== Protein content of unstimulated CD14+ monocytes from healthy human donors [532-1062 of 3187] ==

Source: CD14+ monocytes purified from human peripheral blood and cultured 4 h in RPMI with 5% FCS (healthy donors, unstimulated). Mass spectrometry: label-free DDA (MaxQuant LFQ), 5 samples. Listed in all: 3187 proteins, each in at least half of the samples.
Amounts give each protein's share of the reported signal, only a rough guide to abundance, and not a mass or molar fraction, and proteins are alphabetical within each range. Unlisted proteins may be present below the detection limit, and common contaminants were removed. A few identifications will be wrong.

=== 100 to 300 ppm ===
ABI1 Abl interactor 1
ABRACL Costars family protein ABRACL
ACADM Medium-chain specific acyl-CoA dehydrogenase, mitochondrial
ACTR1A Alpha-centractin
ADA2 Adenosine deaminase 2
ADAR Double-stranded RNA-specific adenosine deaminase
AHCY Adenosylhomocysteinase
AIMP1 Aminoacyl tRNA synthase complex-interacting multifunctional protein 1
ALB Albumin
ALDH4A1 Delta-1-pyrroline-5-carboxylate dehydrogenase, mitochondrial
ALDH9A1 4-trimethylaminobutyraldehyde dehydrogenase
ALDOC Fructose-bisphosphate aldolase C
ANPEP Aminopeptidase N
ANXA7 Annexin A7
AP1B1 AP-1 complex subunit beta-1
AP2A1 AP-2 complex subunit alpha-1
APBB1IP Amyloid beta A4 precursor protein-binding family B member 1-interacting protein
API5 Apoptosis inhibitor 5
APMAP Adipocyte plasma membrane-associated protein
APOC3 Apolipoprotein C-III
APPL1 DCC-interacting protein 13-alpha
APRT Adenine phosphoribosyltransferase
ARCN1 Coatomer subunit delta
ARHGAP25 Rho GTPase-activating protein 25
ARHGAP4 Rho GTPase-activating protein 4
ARHGEF2 Rho guanine nucleotide exchange factor 2
ARHGEF6 Rho guanine nucleotide exchange factor 6
ARL6IP5 PRA1 family protein 3
ATG3 Ubiquitin-like-conjugating enzyme ATG3
ATL3 Atlastin-3
ATP1A1 Sodium/potassium-transporting ATPase subunit alpha-1
ATP2A2 Sarcoplasmic/endoplasmic reticulum calcium ATPase 2
ATP5PB ATP synthase peripheral stalk subunit b, mitochondrial
BANF1 Barrier-to-autointegration factor
BCLAF1 Bcl-2-associated transcription factor 1
BID BH3-interacting domain death agonist
BLVRA Biliverdin reductase A
C1QBP Complement component 1 Q subcomponent-binding protein, mitochondrial
CAND1 Cullin-associated NEDD8-dissociated protein 1
CAPZA2 F-actin-capping protein subunit alpha-2
CCAR2 Cell cycle and apoptosis regulator protein 2
CCDC88B Coiled-coil domain-containing protein 88B
CDA Cytidine deaminase
CDC5L Cell division cycle 5-like protein
CELF2 CUGBP Elav-like family member 2
CLTB Clathrin light chain B
CMPK1 UMP-CMP kinase
CNPY3 Protein canopy homolog 3
COLGALT1 Procollagen galactosyltransferase 1
COMT Catechol O-methyltransferase
COPB1 Coatomer subunit beta
COPB2 Coatomer subunit beta'
COPG1 Coatomer subunit gamma-1
CORO1B Coronin-1B
CRKL Crk-like protein
CS Citrate synthase, mitochondrial
CSK Tyrosine-protein kinase CSK
CSNK2A1/CSNK2A3 Casein kinase II subunit alpha
CTSB Cathepsin B
CTSZ Cathepsin Z
CYB5R3 NADH-cytochrome b5 reductase 3
DAZAP1 DAZ-associated protein 1
DCTN2 Dynactin subunit 2
DDT/DDTL D-dopachrome decarboxylase
DDX1 ATP-dependent RNA helicase DDX1
DDX39A ATP-dependent RNA helicase DDX39A
DDX3X ATP-dependent RNA helicase DDX3X
DDX46 Probable ATP-dependent RNA helicase DDX46
DECR1 2,4-dienoyl-CoA reductase [(3E)-enoyl-CoA-producing], mitochondrial
DHX15 ATP-dependent RNA helicase DHX15
DLST Dihydrolipoyllysine-residue succinyltransferase component of 2-oxoglutarate dehydrogenase complex, mitochondrial
DNAJC8 DnaJ homolog subfamily C member 8
DNM1L Dynamin-1-like protein
DNM2 Dynamin-2
DPP3 Dipeptidyl peptidase 3
DPYD Dihydropyrimidine dehydrogenase [NADP(+)]
DYSF Dysferlin
ECHDC1 Ethylmalonyl-CoA decarboxylase
EEA1 Early endosome antigen 1
EFTUD2 116 kDa U5 small nuclear ribonucleoprotein component
EHBP1L1 EH domain-binding protein 1-like protein 1
EHD4 EH domain-containing protein 4
EIF2S1 Eukaryotic translation initiation factor 2 subunit 1
EIF2S2 Eukaryotic translation initiation factor 2 subunit 2
EIF2S3/EIF2S3B Eukaryotic translation initiation factor 2 subunit 3
EIF3D Eukaryotic translation initiation factor 3 subunit D
EIF4B Eukaryotic translation initiation factor 4B
EIF4G1 Eukaryotic translation initiation factor 4 gamma 1
EIF6 Eukaryotic translation initiation factor 6
ELANE Neutrophil elastase
ELAVL1 ELAV-like protein 1
ENSA Alpha-endosulfine
ERLIN2 Erlin-2
ERO1A ERO1-like protein alpha
ERP44 Endoplasmic reticulum resident protein 44
ESD S-formylglutathione hydrolase
ESYT1 Extended synaptotagmin-1
ETHE1 Persulfide dioxygenase ETHE1, mitochondrial
EVI2B Protein EVI2B
FAM107B Protein FAM107B
FAM120A Constitutive coactivator of PPAR-gamma-like protein 1
Fau Ubiquitin-like FUBI-ribosomal protein eS30 fusion protein
FBL rRNA 2'-O-methyltransferase fibrillarin
FCER1G High affinity immunoglobulin epsilon receptor subunit gamma
FEN1 Flap endonuclease 1
FES Tyrosine-protein kinase Fes/Fps
FGA Fibrinogen alpha chain
FKBP3 Peptidyl-prolyl cis-trans isomerase FKBP3
FLII Protein flightless-1 homolog
FNBP1 Formin-binding protein 1
FYB1 FYN-binding protein 1
G3BP1 Ras GTPase-activating protein-binding protein 1
GAA Lysosomal alpha-glucosidase
GALK1 Galactokinase
GATD3 Glutamine amidotransferase-like class 1 domain-containing protein 3, mitochondrial
GIMAP4 GTPase IMAP family member 4
GIT2 ARF GTPase-activating protein GIT2
GLOD4 Glyoxalase domain-containing protein 4
GNG5 Guanine nucleotide-binding protein G(I)/G(S)/G(O) subunit gamma-5
GRHPR Glyoxylate reductase/hydroxypyruvate reductase
GRK2 Beta-adrenergic receptor kinase 1
GSR Glutathione reductase, mitochondrial
H1-0 Histone H1.0
H3-3A Histone H3.3
HCK Tyrosine-protein kinase HCK
HEBP2 Heme-binding protein 2
HEXB Beta-hexosaminidase subunit beta
HLA-DRA HLA class II histocompatibility antigen, DR alpha chain
HLA-DRB1 HLA class II histocompatibility antigen, DRB1 beta chain
HMGB3 High mobility group protein B3
HMGN1 Non-histone chromosomal protein HMG-14
HMOX1 Heme oxygenase 1
HNRNPDL Heterogeneous nuclear ribonucleoprotein D-like
HNRNPH2 Heterogeneous nuclear ribonucleoprotein H2
HPRT1 Hypoxanthine-guanine phosphoribosyltransferase
HSD17B10 3-hydroxyacyl-CoA dehydrogenase type-2
IFI16 Gamma-interferon-inducible protein 16
IFI30 Gamma-interferon-inducible lysosomal thiol reductase
ILF2 Interleukin enhancer-binding factor 2
IMPDH2 Inosine-5'-monophosphate dehydrogenase 2
INPP5D Phosphatidylinositol 3,4,5-trisphosphate 5-phosphatase 1
ITGA2B Integrin alpha-IIb
ITGAL Integrin alpha-L
KARS1 Lysine--tRNA ligase
KIF5B Kinesin-1 heavy chain
KTN1 Kinectin
LAMTOR1 Ragulator complex protein LAMTOR1
LAMTOR5 Ragulator complex protein LAMTOR5
LBR Delta(14)-sterol reductase LBR
LCP2 Lymphocyte cytosolic protein 2
LMNA Prelamin-A/C
LRPPRC Leucine-rich PPR motif-containing protein, mitochondrial
LRRC59 Leucine-rich repeat-containing protein 59
LUC7L2/FMC1 Putative RNA-binding protein Luc7-like 2
LYN Tyrosine-protein kinase Lyn
MAP2K1 Dual specificity mitogen-activated protein kinase kinase 1
MAPK1 Mitogen-activated protein kinase 1
MARCKS Myristoylated alanine-rich C-kinase substrate
MBNL1 Muscleblind-like protein 1
ME2 NAD-dependent malic enzyme, mitochondrial
MOB1A/MOB1B MOB kinase activator 1A
MT-CO2 Cytochrome c oxidase subunit 2
MTA2 Metastasis-associated protein MTA2
MYOF Myoferlin
NACA Nascent polypeptide-associated complex subunit alpha
NAMPT Nicotinamide phosphoribosyltransferase
NANS N-acetylneuraminate-9-phosphate synthase
NAPA Alpha-soluble NSF attachment protein
NAPRT Nicotinate phosphoribosyltransferase
NCF4 Neutrophil cytosol factor 4
NDUFS1 NADH-ubiquinone oxidoreductase 75 kDa subunit, mitochondrial
NEDD8 Ubiquitin-like protein NEDD8
NIBAN1 Protein Niban 1
NIBAN2 Protein Niban 2
NOP56 Nucleolar protein 56
NOP58 Nucleolar protein 58
NPEPPS Puromycin-sensitive aminopeptidase
NUCB2 Nucleobindin-2
OGDH 2-oxoglutarate dehydrogenase complex component E1
OGFR Opioid growth factor receptor
OTUB1 Ubiquitin thioesterase OTUB1
PACSIN2 Protein kinase C and casein kinase substrate in neurons protein 2
PAICS Bifunctional phosphoribosylaminoimidazole carboxylase/phosphoribosylaminoimidazole succinocarboxamide synthetase
PARP1 Poly [ADP-ribose] polymerase 1
Pcbp2 Poly(rC)-binding protein 2
PCK2 Phosphoenolpyruvate carboxykinase [GTP], mitochondrial
PCNA Proliferating cell nuclear antigen
PCNP PEST proteolytic signal-containing nuclear protein
PDAP1 28 kDa heat- and acid-stable phosphoprotein
PDCD4 Programmed cell death protein 4
PDXK Pyridoxal kinase
PGM2 Phosphopentomutase
PHB2 Prohibitin-2
PHGDH D-3-phosphoglycerate dehydrogenase
PHPT1 14 kDa phosphohistidine phosphatase
PICALM Phosphatidylinositol-binding clathrin assembly protein
PLBD1 Phospholipase B-like 1
PLCG2 1-phosphatidylinositol 4,5-bisphosphate phosphodiesterase gamma-2
PLEKHO2 Pleckstrin homology domain-containing family O member 2
PNP Purine nucleoside phosphorylase
PPA1 Inorganic pyrophosphatase
PPBP Platelet basic protein
PPM1G Protein phosphatase 1G
PPP1R12A Protein phosphatase 1 regulatory subunit 12A
PPP1R18 Phostensin
PPP6R1 Serine/threonine-protein phosphatase 6 regulatory subunit 1
PREX1 Phosphatidylinositol 3,4,5-trisphosphate-dependent Rac exchanger 1 protein
PRKACA cAMP-dependent protein kinase catalytic subunit alpha
PRKAR2A cAMP-dependent protein kinase type II-alpha regulatory subunit
PRKCB Protein kinase C beta type
PRKCD Protein kinase C delta type
PRPF19 Pre-mRNA-processing factor 19
PRPF8 Pre-mRNA-processing-splicing factor 8
PRTN3 Myeloblastin
PSMA2 Proteasome subunit alpha type-2
PSMA3 Proteasome subunit alpha type-3
PSMA4 Proteasome subunit alpha type-4
PSMB1 Proteasome subunit beta type-1
PSMB10 Proteasome subunit beta type-10
PSMB4 Proteasome subunit beta type-4
PSMC1 26S proteasome regulatory subunit 4
PSMC2 26S proteasome regulatory subunit 7
PSMC4 26S proteasome regulatory subunit 6B
PSMC5 26S proteasome regulatory subunit 8
PSMC6 26S proteasome regulatory subunit 10B
PSMD2 26S proteasome non-ATPase regulatory subunit 2
PSMD3 26S proteasome non-ATPase regulatory subunit 3
PSMD9 26S proteasome non-ATPase regulatory subunit 9
PTGES3 Prostaglandin E synthase 3
PTK2B Protein-tyrosine kinase 2-beta
PXN Paxillin
PYM1 Partner of Y14 and mago
QKI KH domain-containing RNA-binding protein QKI
RAB11B/RAB11A Ras-related protein Rab-11B
RAB14 Ras-related protein Rab-14
RAB1A Ras-related protein Rab-1A
RAB1B/RAB1C Ras-related protein Rab-1B
RAB44 Ras-related protein Rab-44
RAB5C Ras-related protein Rab-5C
RACK1 Small ribosomal subunit protein RACK1
RARS1 Arginine--tRNA ligase, cytoplasmic
RBBP4 Histone-binding protein RBBP4
RBM39 RNA-binding protein 39
RCC2 Protein RCC2
RPL11 Large ribosomal subunit protein uL5
RPL13A Large ribosomal subunit protein uL13
RPL14 Large ribosomal subunit protein eL14
RPL18A Large ribosomal subunit protein eL20
RPL22 Large ribosomal subunit protein eL22
RPL23 Large ribosomal subunit protein uL14
RPL31 Large ribosomal subunit protein eL31
RPL32 Large ribosomal subunit protein eL32
RPL34 Large ribosomal subunit protein eL34
RPL35 Large ribosomal subunit protein uL29
RPL38 Large ribosomal subunit protein eL38
RPL8 Large ribosomal subunit protein uL2
RPS15 Small ribosomal subunit protein uS19
RPS15A Small ribosomal subunit protein uS8
RPS23 Small ribosomal subunit protein uS12
RPS27 Small ribosomal subunit protein eS27
RPS29 Small ribosomal subunit protein uS14
RUFY1 RUN and FYVE domain-containing protein 1
RUVBL1 RuvB-like 1
RUVBL2 RuvB-like 2
SARNP SAP domain-containing ribonucleoprotein
SARS1 Serine--tRNA ligase, cytoplasmic
SASH3 SAM and SH3 domain-containing protein 3
SCP2 Sterol carrier protein 2
SEC22B Vesicle-trafficking protein SEC22b
SEC31A Protein transport protein Sec31A
SEPTIN6 Septin-6
SERPINB6 Serpin B6
SF1 Splicing factor 1
SF3A3 Splicing factor 3A subunit 3
SH3BP1 SH3 domain-binding protein 1
SHTN1 Shootin-1
SKAP2 Src kinase-associated phosphoprotein 2
SKP1 S-phase kinase-associated protein 1
SLC25A24 Mitochondrial adenyl nucleotide antiporter SLC25A24
SLC25A3 Solute carrier family 25 member 3
SMAP Small acidic protein
SMARCA5 SWI/SNF-related matrix-associated actin-dependent regulator of chromatin subfamily A member 5
SMARCC2 SWI/SNF complex subunit SMARCC2
SNAP23 Synaptosomal-associated protein 23
SNRNP200 U5 small nuclear ribonucleoprotein 200 kDa helicase
SNRNP70 U1 small nuclear ribonucleoprotein 70 kDa
SNRPA U1 small nuclear ribonucleoprotein A
SNRPD3 Small nuclear ribonucleoprotein Sm D3
SNU13 NHP2-like protein 1
SNX1 Sorting nexin-1
SNX3 Sorting nexin-3
SNX5 Sorting nexin-5
SNX6 Sorting nexin-6
SQSTM1 Sequestosome-1
SRP9 Signal recognition particle 9 kDa protein
SRRM2 Serine/arginine repetitive matrix protein 2
SRSF10 Serine/arginine-rich splicing factor 10
SRSF6 Serine/arginine-rich splicing factor 6
SSBP1 Single-stranded DNA-binding protein, mitochondrial
ST13/ST13P5 Hsc70-interacting protein
STAT1 Signal transducer and activator of transcription 1-alpha/beta
STAT2 Signal transducer and activator of transcription 2
STAT3 Signal transducer and activator of transcription 3
STING1 Stimulator of interferon genes protein
STK4 Serine/threonine-protein kinase 4
STMN2 Stathmin-2
STX7 Syntaxin-7
SUCLG2 Succinate--CoA ligase [GDP-forming] subunit beta, mitochondrial
SUMO2 Small ubiquitin-related modifier 2
TAF15 TATA-binding protein-associated factor 2N
TFAM Transcription factor A, mitochondrial
THBS1 Thrombospondin-1
TMA7 Translation machinery-associated protein 7
TMX1 Thioredoxin-related transmembrane protein 1
TOM1 Target of Myb1 membrane trafficking protein
TOP1 DNA topoisomerase 1
TRA2B Transformer-2 protein homolog beta
TRIM25 E3 ubiquitin/ISG15 ligase TRIM25
TXNDC5 Thioredoxin domain-containing protein 5
TXNL1 Thioredoxin-like protein 1
TYROBP TYRO protein tyrosine kinase-binding protein
U2AF2 Splicing factor U2AF 65 kDa subunit
UBE2V2 Ubiquitin-conjugating enzyme E2 variant 2
UQCRB Cytochrome b-c1 complex subunit 7
USO1 General vesicular transport factor p115
VAMP3 Vesicle-associated membrane protein 3
VAMP8 Vesicle-associated membrane protein 8
VARS1 Valine--tRNA ligase
VAT1 Synaptic vesicle membrane protein VAT-1 homolog
VDAC1 Non-selective voltage-gated ion channel VDAC1
VDAC2 Non-selective voltage-gated ion channel VDAC2
VPS4B Vacuolar protein sorting-associated protein 4B
WASF2 Actin-binding protein WASF2
WASHC2C WASH complex subunit 2C
WIPF1 WAS/WASL-interacting protein family member 1
XRN2 5'-3' exoribonuclease 2
YARS1 Tyrosine--tRNA ligase, cytoplasmic

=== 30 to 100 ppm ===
ACAA1 3-ketoacyl-CoA thiolase, peroxisomal
ACSL1 Long-chain-fatty-acid--CoA ligase 1
ADD1 Alpha-adducin
ADGRE5 Adhesion G protein-coupled receptor E5
ADSL Adenylosuccinate lyase
ADSS2 Adenylosuccinate synthetase isozyme 2
AGFG1 Arf-GAP domain and FG repeat-containing protein 1
AIFM1 Apoptosis-inducing factor 1, mitochondrial
ALDH16A1 Aldehyde dehydrogenase family 16 member A1
ALOX5 Polyunsaturated fatty acid 5-lipoxygenase
APEH Acylamino-acid-releasing enzyme
ARAP1 Arf-GAP with Rho-GAP domain, ANK repeat and PH domain-containing protein 1
ARF1/ARF3 ADP-ribosylation factor 1
ARF5 ADP-ribosylation factor 5
ARHGAP17 Rho GTPase-activating protein 17
ARID1A AT-rich interactive domain-containing protein 1A
ARL8B ADP-ribosylation factor-like protein 8B
ASAH1 Acid ceramidase
ATOX1 Copper transport protein ATOX1
ATP5ME ATP synthase F(0) complex subunit e, mitochondrial
ATP6V1D V-type proton ATPase subunit D
BACC1 BPTF-associated chromatin complex component 1
BAX Apoptosis regulator BAX
BST1 ADP-ribosyl cyclase/cyclic ADP-ribose hydrolase 2
BTF3L4 Transcription factor BTF3 homolog 4
CACYBP Calcyclin-binding protein
CAPRIN1 Caprin-1
CBL E3 ubiquitin-protein ligase CBL
CBX1 Chromobox protein homolog 1
CCDC88A Girdin
CD36 Platelet glycoprotein 4
CD74 HLA class II histocompatibility antigen gamma chain
CHD4 Chromodomain-helicase-DNA-binding protein 4
CHTOP Chromatin target of PRMT1 protein
CIRBP Cold-inducible RNA-binding protein
COPS4 COP9 signalosome complex subunit 4
COX6A1 Cytochrome c oxidase subunit 6A1, mitochondrial
COX6B1 Cytochrome c oxidase subunit 6B1
CPNE1 Copine-1
CPVL Probable serine carboxypeptidase CPVL
CRIP1 Cysteine-rich protein 1
CSRP1 Cysteine and glycine-rich protein 1
CYFIP1 Cytoplasmic FMR1-interacting protein 1
DARS1 Aspartate--tRNA ligase, cytoplasmic
DDB1 DNA damage-binding protein 1
DDOST Dolichyl-diphosphooligosaccharide--protein glycosyltransferase 48 kDa subunit
DEF6 Differentially expressed in FDCP 6 homolog
DNAJB11 DnaJ homolog subfamily B member 11
DNAJC9 DnaJ homolog subfamily C member 9
DOCK8 Dedicator of cytokinesis protein 8
DOK2 Docking protein 2
DOK3 Docking protein 3
DYNC1I2 Cytoplasmic dynein 1 intermediate chain 2
DYNC1LI1 Cytoplasmic dynein 1 light intermediate chain 1
ECI1 Enoyl-CoA delta isomerase 1, mitochondrial
EIF1AX/EIF1AY Eukaryotic translation initiation factor 1A, X-chromosomal
EIF3B Eukaryotic translation initiation factor 3 subunit B
EIF3I Eukaryotic translation initiation factor 3 subunit I
EIF5 Eukaryotic translation initiation factor 5
ELMO1 Engulfment and cell motility protein 1
ERLIN1 Erlin-1
FDPS Farnesyl pyrophosphate synthase
FGR Tyrosine-protein kinase Fgr
FLOT2 Flotillin-2
GET3 ATPase GET3
GIMAP1 GTPase IMAP family member 1
GIMAP1-GIMAP5 GIMAP1-GIMAP5 readthrough
GLO1 Lactoylglutathione lyase
GMFB Glia maturation factor beta
GMIP GEM-interacting protein
GNAI3 Guanine nucleotide-binding protein G(i) subunit alpha-3
GNS N-acetylglucosamine-6-sulfatase
GOT2 Aspartate aminotransferase, mitochondrial
GRIPAP1 GRIP1-associated protein 1
GYG1 Glycogenin-1
H2BC12/H2BC12L Histone H2B type 1-K
H3C15/H3-4/H3-5 Histone H3.2
HARS1 Histidine--tRNA ligase, cytoplasmic
HCFC1 Host cell factor 1
HUWE1 E3 ubiquitin-protein ligase HUWE1
HVCN1 Voltage-gated hydrogen channel 1
IDH3A Isocitrate dehydrogenase [NAD] subunit alpha, mitochondrial
ILK Scaffold protein ILK
ITGB1 Integrin beta-1
ITGB3 Integrin beta-3
JPT1 Jupiter microtubule associated homolog 1
KCNAB2 Voltage-gated potassium channel subunit beta-2
LILRB2 Leukocyte immunoglobulin like receptor B2
LRRC47 Leucine-rich repeat-containing protein 47
MAGOH Protein mago nashi homolog
MAN2B1 Lysosomal alpha-mannosidase
MAPK14 Mitogen-activated protein kinase 14
MAPKAPK3 MAP kinase-activated protein kinase 3
MEFV Pyrin
MICAL1 [F-actin]-monooxygenase MICAL1
MPST 3-mercaptopyruvate sulfurtransferase
MYDGF Myeloid-derived growth factor
NBEAL2 Neurobeachin-like protein 2
NDRG1 Protein NDRG1
NDUFA5 NADH dehydrogenase [ubiquinone] 1 alpha subcomplex subunit 5
NDUFA7 NADH dehydrogenase [ubiquinone] 1 alpha subcomplex subunit 7
NDUFB10 NADH dehydrogenase [ubiquinone] 1 beta subcomplex subunit 10
NDUFB9 NADH dehydrogenase [ubiquinone] 1 beta subcomplex subunit 9
NDUFS6 NADH dehydrogenase [ubiquinone] iron-sulfur protein 6, mitochondrial
NDUFV3 NADH dehydrogenase [ubiquinone] flavoprotein 3, mitochondrial
NIT2 Omega-amidase NIT2
NSFL1C NSFL1 cofactor p47
NUCKS1 Nuclear ubiquitous casein and cyclin-dependent kinase substrate 1
NUDC Nuclear migration protein nudC
NUDT21 Cleavage and polyadenylation specificity factor subunit 5
NUDT5 ADP-sugar pyrophosphatase
NUP214 Nuclear pore complex protein Nup214
NUP50 Nuclear pore complex protein Nup50
OLA1 Obg-like ATPase 1
PABPN1/BCL2L2 Polyadenylate-binding protein 2
PAK1 Serine/threonine-protein kinase PAK 1
PAPSS1 Bifunctional 3'-phosphoadenosine 5'-phosphosulfate synthase 1
PDHA1 Pyruvate dehydrogenase E1 component subunit alpha, somatic form, mitochondrial
PDHB Pyruvate dehydrogenase E1 component subunit beta, mitochondrial
PECAM1 Platelet endothelial cell adhesion molecule
PEPD Xaa-Pro dipeptidase
PFAS Phosphoribosylformylglycinamidine synthase
PIN1 Peptidyl-prolyl cis-trans isomerase NIMA-interacting 1
PLCB2 1-phosphatidylinositol 4,5-bisphosphate phosphodiesterase beta-2
PNN Pinin
PPA2 Inorganic pyrophosphatase 2, mitochondrial
PPM1F Protein phosphatase 1F
PPP1R7 Protein phosphatase 1 regulatory subunit 7
PPP1R9B Neurabin-2
PPP2CA Serine/threonine-protein phosphatase 2A catalytic subunit alpha isoform
PREP Prolyl endopeptidase
PRPF40A Pre-mRNA-processing factor 40 homolog A
PSMB2 Proteasome subunit beta type-2
PSMD11 26S proteasome non-ATPase regulatory subunit 11
PSMD4 26S proteasome non-ATPase regulatory subunit 4
PSMD6 26S proteasome non-ATPase regulatory subunit 6
PSPC1 Paraspeckle component 1
PTPA Serine/threonine-protein phosphatase 2A activator
PUF60 Poly(U)-binding-splicing factor PUF60
RAB11FIP1 Rab11 family-interacting protein 1
RAD50 DNA repair protein RAD50
RANBP2 E3 SUMO-protein ligase RanBP2
RBBP7 Histone-binding protein RBBP7
RBM25 RNA-binding protein 25
RBM8A RNA-binding protein 8A
RNF213 E3 ubiquitin-protein ligase RNF213
ROCK1 Rho-associated protein kinase 1
RPL21 Large ribosomal subunit protein eL21
RPL28 Large ribosomal subunit protein eL28
RPL36 Large ribosomal subunit protein eL36
RPL9 Large ribosomal subunit protein uL6
RPN2 Dolichyl-diphosphooligosaccharide--protein glycosyltransferase subunit 2
RPS26/RPS26P11 Small ribosomal subunit protein eS26
SART3 Spliceosome associated factor 3, U4/U6 recycling protein
SDCBP Syntenin-1
SDHB Succinate dehydrogenase [ubiquinone] iron-sulfur subunit, mitochondrial
SERPINA3 Alpha-1-antichymotrypsin
SHMT2 Serine hydroxymethyltransferase, mitochondrial
SIRPA Tyrosine-protein phosphatase non-receptor type substrate 1
SMCHD1 Structural maintenance of chromosomes flexible hinge domain-containing protein 1
Snrpb Small nuclear ribonucleoprotein-associated protein B
SNW1 SNW domain-containing protein 1
SRI Sorcin
SRRT Serrate RNA effector molecule homolog
SRSF4 Serine/arginine-rich splicing factor 4
STOML2 Stomatin-like protein 2, mitochondrial
STRAP Serine-threonine kinase receptor-associated protein
STX11 Syntaxin-11
SUCLG1 Succinate--CoA ligase [ADP/GDP-forming] subunit alpha, mitochondrial
SULT1A4/SULT1A3 Sulfotransferase 1A4
SYTL2 Synaptotagmin-like protein 2
TARDBP TAR DNA-binding protein 43
TBCB Tubulin-folding cofactor B
TLR2 Toll-like receptor 2
TMED10 Transmembrane emp24 domain-containing protein 10
TMED9 Transmembrane emp24 domain-containing protein 9
TOLLIP Toll-interacting protein
TRAF3IP3 TRAF3-interacting JNK-activating modulator
TUBA4A Tubulin alpha-4A chain
TXNRD1 Thioredoxin reductase 1, cytoplasmic
UBA2 SUMO-activating enzyme subunit 2
UBAP2L Ubiquitin-associated protein 2-like
Ube2i SUMO-conjugating enzyme UBC9
UBE2V1 Ubiquitin-conjugating enzyme E2 variant 1
UFM1 Ubiquitin-fold modifier 1
UNC13D Protein unc-13 homolog D
UQCRFS1/UQCRFS1P1 Cytochrome b-c1 complex subunit Rieske, mitochondrial
USP14 Ubiquitin carboxyl-terminal hydrolase 14
UTRN Utrophin
VAV1 Proto-oncogene vav
VPS35 Vacuolar protein sorting-associated protein 35
VPS4A Vacuolar protein sorting-associated protein 4A
XPNPEP1 Xaa-Pro aminopeptidase 1
XPO1 Exportin-1